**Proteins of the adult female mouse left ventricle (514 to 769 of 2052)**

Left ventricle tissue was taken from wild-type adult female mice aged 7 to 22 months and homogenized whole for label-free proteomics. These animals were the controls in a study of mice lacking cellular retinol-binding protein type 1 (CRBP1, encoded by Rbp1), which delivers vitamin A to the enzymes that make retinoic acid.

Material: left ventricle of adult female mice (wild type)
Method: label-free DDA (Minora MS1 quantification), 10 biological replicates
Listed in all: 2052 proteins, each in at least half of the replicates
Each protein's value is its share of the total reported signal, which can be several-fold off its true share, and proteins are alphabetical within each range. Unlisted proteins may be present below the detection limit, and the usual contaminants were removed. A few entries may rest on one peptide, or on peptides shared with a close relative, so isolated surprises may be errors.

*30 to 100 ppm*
Acaa1a
Acad8
Actr2
Adh5
Adhfe1
Adipoq
Adk
Adsl
Adss1
Ahcy
Ak4
Akr1b10
Akr7a2
Aldoc
Anp32a
Anxa11
Anxa7
Apoa2
Apobec2
Aqp1
Asrgl1
Atad1
Atic
Atox1
Atp1a2
Bcam
Bicdl1
Bpgm
Bphl
Camk2d
Cand1
Cand2
Ccdc88c
Cct2
Cct8
Cd81
Cdc37
Cenpv
Ces1d
Clpp
Clu
Cmpk1
Col15a1
Col4a2
Coq3
Coq5
Coq6
Coq7
Cox6a1
Ctnna3
Ctnnb1
Ctsb
Cyb5a
Cyb5r3
Dars1
Dcn
Dctn1
Dctn2
Ddah2
Ddx5
Dglucy
Dguok
Dmxl2
Dnaja2
Dnaja3
Dnm1l
Dnpep
Dsg2
Dstn
Dync1li1
Dynll2
Eef1b
Eef1g
Eif3a
Eif4a1
Eif4h
Elob
Epb42
Eprs1
Esd
Ethe1
Fahd2a
Fbp2
Fdx1
Fhl1
Fis1
Fkbp3
Fxn
Fxyd1
Gcdh
Gfm1
Glo1
Glod4
Glrx5
Gm11214
Gm20498
Gm20547
Gnai2
Gpd1
Gpd1l
Gpx4
Grhpr
Gse1
Gsta4
Gyg
Gys1
H1-4
Hhatl
Hist2h3c1
Hmgb1
Hnrnpl
Hnrnpm
Hnrnpu
Hrg
Hsp90aa1
Hspb8
Ighg2c
Ilk
Isca2
Itga2b
Itgb1
Jph2
Kif5b
Ktn1
Kyat3
Lims1
Lmnb1
Lpl
Lum
Man2a2
Maob
Me3
Micos10
Mif
Mpc1
Mpi
Mrpl12
Msra
Msrb2
mt-Nd3
Mtfp1
Myo1c
Nap1l4
Naxe
Nceh1
Ncl
Ndufa11
Nexn
Nfs1
Nid2
Npepps
Nqo1
Nucb2
Nutf2
Ociad1
Ola1
Pa2g4
Pabpc4
Paics
Pcmt1
Pdk1
Pdlim1
Perm1
Pgls
Pgm5
Phpt1
Pitrm1
Plaa
Plg
Plin4
Plpbp
Pmpca
Pmpcb
Ppp1r12b
Ppp2ca
Prep
Prkar1a
Prkar2a
Psap
Psma7
Psmc2
Psmc5
Psmc6
Psmd11
Psme1
Ptges2
Ptgr2
Ptgr3
Rab11b
Rab14
Rab1b
Rab2a
Ran
Ranbp1
Rap1a
Rhoa
Rpl17
Rpl22
Rpl23a-ps3
Rpl4
Rpl5
Rpl6
Rps10
Rps11
Rps14
Rps19
Rps20
Rps28
Rps3
Rps4x
Rps5
Rps8
Rras2
Rtn4ip1
RTRAF
S100a10
Sdr39u1
Serbp1
Serpina1b
Serpinc1
Sgca
Sgcb
Sirt5
Slc16a1
Slc2a4
Slc30a9
Slc8a1
Slmap
Spg7
Sqor
St13
Stx17
Sumo2
Synpo2l
Tcap
Tfam
Thbs1
Timm44
Timm50
Tln2
Tns1
Tomm70
Tpm4
Trim54
Tsfm
Txnrd2
Ube2l3
Usp14
Usp5
Vapa
Vapb
Vps35
Wdr1
Xirp1
Ywhab
Ywhah